## Uncharacterized protein (XELAEV_18022892mg), Xenopus laevis

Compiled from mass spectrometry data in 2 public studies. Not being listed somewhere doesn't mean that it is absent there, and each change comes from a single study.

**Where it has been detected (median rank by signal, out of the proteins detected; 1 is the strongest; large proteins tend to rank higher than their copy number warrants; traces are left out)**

D11 blastomere | rank 1 of 430 (1 study)
oocytes | rank 590 of 5100 (1 study)

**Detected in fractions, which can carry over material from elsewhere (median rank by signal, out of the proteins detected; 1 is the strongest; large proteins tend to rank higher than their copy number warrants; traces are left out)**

D11 blastomere, aspirated subcellular portion | rank 1 of 1200 (1 study)